## lin-9 (Protein lin-9) in Caenorhabditis elegans [P30630]

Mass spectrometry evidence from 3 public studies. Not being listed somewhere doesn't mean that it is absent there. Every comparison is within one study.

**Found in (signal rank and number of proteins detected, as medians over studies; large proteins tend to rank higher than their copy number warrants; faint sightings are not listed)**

  whole animal | rank 2100 of 6000 (1 study)
  whole organism | rank 3400 of 5300 (1 study)
  young adult | rank 3800 of 5400 (1 study)

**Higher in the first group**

  whole Caenorhabditis elegans worms; ufd-3 mutant vs wild type: 1.5x (n=3)